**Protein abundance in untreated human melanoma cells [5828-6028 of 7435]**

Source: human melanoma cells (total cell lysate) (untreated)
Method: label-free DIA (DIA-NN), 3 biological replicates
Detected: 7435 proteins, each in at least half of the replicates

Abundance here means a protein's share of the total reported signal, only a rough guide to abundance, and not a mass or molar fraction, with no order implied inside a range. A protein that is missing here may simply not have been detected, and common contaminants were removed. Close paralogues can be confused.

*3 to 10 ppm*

| gene name | accession |
| --- | --- |
| ABCB1 | P08183 |
| ABCC5 | O15440 |
| ABHD4 | Q8TB40 |
| ABL2 | P42684 |
| ACTR5 | Q9H9F9 |
| ACVR1 | Q04771 |
| ADAT2 | Q7Z6V5 |
| ADCY6 | O43306 |
| ALG1 | Q9BT22 |
| ALS2 | Q96Q42 |
| ANKRD46 | Q86W74 |
| AP5B1 | Q2VPB7 |
| ARHGAP31 | Q2M1Z3 |
| ARHGEF18 | Q6ZSZ5 |
| ARID4B | Q4LE39 |
| ARMH3 | Q5T2E6 |
| ATAD5 | Q96QE3 |
| ATG4C | Q96DT6 |
| AZGP1 | P25311 |
| BACE1 | P56817 |
| BACH1 | O14867 |
| BBS2 | Q9BXC9 |
| BRMS1 | Q9HCU9 |
| BTN3A3 | O00478 |
| C5orf24 | Q7Z6I8 |
| C6orf47 | O95873 |
| CALCOCO2 | Q13137 |
| CAPS | Q13938 |
| CCDC77 | Q9BR77 |
| CCDC9 | Q9Y3X0 |
| CCN2 | P29279 |
| CCN3 | P48745 |
| CCNE1 | P24864 |
| CDC25C | P30307 |
| CDYL | Q9Y232 |
| CENPM | Q9NSP4 |
| CETN3 | O15182 |
| CHD6 | Q8TD26 |
| CHFR | Q96EP1 |
| CIZ1 | Q9ULV3 |
| CLN6 | Q9NWW5 |
| CLOCK | O15516 |
| CMTM6 | Q9NX76 |
| COIL | P38432 |
| CSF2RA | P15509 |
| CYB5D2 | Q8WUJ1 |
| CYP2U1 | Q7Z449 |
| DAPK3 | O43293 |
| DCAF4 | Q8WV16 |
| DDX51 | Q8N8A6 |
| DEPDC5 | O75140 |
| DHRS13 | Q6UX07 |
| DHX34 | Q14147 |
| DMWD | Q09019 |
| DNAJB12 | Q9NXW2 |
| DRAM2 | Q6UX65 |
| DUSP22 | Q9NRW4 |
| EFR3A | Q14156 |
| ELK1 | P19419 |
| ETV3 | P41162 |
| FANCB | Q8NB91 |
| FAS | P25445 |
| FBLN1 | P23142 |
| FCHSD1 | Q86WN1 |
| FERMT1 | Q9BQL6 |
| FHIP2B | Q86V87 |
| FOXP1 | Q9H334 |
| FYN | P06241 |
| FZD6 | O60353 |
| GNG5 | P63218 |
| GNPTAB | Q3T906 |
| GORAB | Q5T7V8 |
| GPR161 | Q8N6U8 |
| GSTCD | Q8NEC7 |
| HAUS3 | Q68CZ6 |
| HERC5 | Q9UII4 |
| HES1 | Q14469 |
| HMGN3 | Q15651 |
| HMMR | O75330 |
| HPSE | Q9Y251 |
| ICA1 | Q05084 |
| IFRD1 | O00458 |
| INO80 | Q9ULG1 |
| KIAA0930 | Q6ICG6 |
| KIAA1191 | Q96A73 |
| LENG8 | Q96PV6 |
| LIMD1 | Q9UGP4 |
| LIMK1 | P53667 |
| LIN9 | Q5TKA1 |
| LRP6 | O75581 |
| LRRTM4 | Q86VH4 |
| MAFF | Q9ULX9 |
| MAGEA6 | P43360 |
| MAP1A | P78559 |
| MAP4K3 | Q8IVH8 |
| MB21D2 | Q8IYB1 |
| MEGF8 | Q7Z7M0 |
| MFSD6 | Q6ZSS7 |
| MLIP | Q5VWP3 |
| MMTAG2 | Q9BU76 |
| MOCOS | Q96EN8 |
| MRPL48 | Q96GC5 |
| MRPS33 | Q9Y291 |
| MRPS5 | P82675 |
| MRPS9 | P82933 |
| MSL3 | Q8N5Y2 |
| NAA38 | Q9BRA0 |
| NDUFS5 | O43920 |
| NEK1 | Q96PY6 |
| NOP9 | Q86U38 |
| NRBP2 | Q9NSY0 |
| OBSL1 | O75147 |
| OFD1 | O75665 |
| OXR1 | Q8N573 |
| PACC1 | Q9H813 |
| PAN3 | Q58A45 |
| PASK | Q96RG2 |
| PCCB | P05166 |
| PCNX3 | Q9H6A9 |
| PDZRN3 | Q9UPQ7 |
| PEX16 | Q9Y5Y5 |
| PIGH | Q14442 |
| PIK3R3 | Q92569 |
| POC5 | Q8NA72 |
| POLR2M | P0CAP2 |
| POLRMT | O00411 |
| PPAN | Q9NQ55 |
| PSD3 | Q9NYI0 |
| PTS | Q03393 |
| RAB33B | Q9H082 |
| RAB3D | O95716 |
| RBL2 | Q08999 |
| RHOT1 | Q8IXI2 |
| RLIM | Q9NVW2 |
| RMDN3 | Q96TC7 |
| RNASEH1 | O60930 |
| RNF41 | Q9H4P4 |
| RPL7L1 | Q6DKI1 |
| RPP21 | Q9H633 |
| RPUSD3 | Q6P087 |
| RSBN1 | Q5VWQ0 |
| RTN4IP1 | Q8WWV3 |
| RYBP | Q8N488 |
| SCYL3 | Q8IZE3 |
| SELENOF | O60613 |
| SGPL1 | O95470 |
| SIPA1L2 | Q9P2F8 |
| SLAIN1 | Q8ND83 |
| SLC25A12 | O75746 |
| SLC25A15 | Q9Y619 |
| SLC25A17 | O43808 |
| SLC2A13 | Q96QE2 |
| SLC38A1 | Q9H2H9 |
| SLC39A6 | Q13433 |
| SLC46A1 | Q96NT5 |
| SLC9A6 | Q92581 |
| SMARCD3 | Q6STE5 |
| SMPDL3A | Q92484 |
| SMURF2 | Q9HAU4 |
| SNX24 | Q9Y343 |
| SRSF5 | Q13243 |
| SSBP4 | Q9BWG4 |
| STK40 | Q8N2I9 |
| SUPV3L1 | Q8IYB8 |
| TADA3 | O75528 |
| TAF5 | Q15542 |
| TAF9 | Q16594 |
| TARBP1 | Q13395 |
| TASP1 | Q9H6P5 |
| TBCK | Q8TEA7 |
| TCF25 | Q9BQ70 |
| TENT2 | Q6PIY7 |
| THAP12 | O43422 |
| TMC6 | Q7Z403 |
| TMED3 | Q9Y3Q3 |
| TMEM14C | Q9P0S9 |
| TMTC3 | Q6ZXV5 |
| TPRKB | Q9Y3C4 |
| TRABD | Q9H4I3 |
| TRIM27 | P14373 |
| TRIO | O75962 |
| TRPM4 | Q8TD43 |
| TSC22D3 | Q99576 |
| TTC17 | Q96AE7 |
| TUBB2B | Q9BVA1 |
| UBE2E2 | Q96LR5 |
| USP38 | Q8NB14 |
| UTP15 | Q8TED0 |
| UTP20 | O75691 |
| UTP23 | Q9BRU9 |
| VANGL1 | Q8TAA9 |
| VKORC1L1 | Q8N0U8 |
| VMA22 | Q96NT0 |
| WDR35 | Q9P2L0 |
| WRAP73 | Q9P2S5 |
| XPR1 | Q9UBH6 |
| ZFP1 | Q6P2D0 |
| ZHX3 | Q9H4I2 |
| ZNF593 | O00488 |
| ZNF644 | Q9H582 |
| ZNF654 | Q8IZM8 |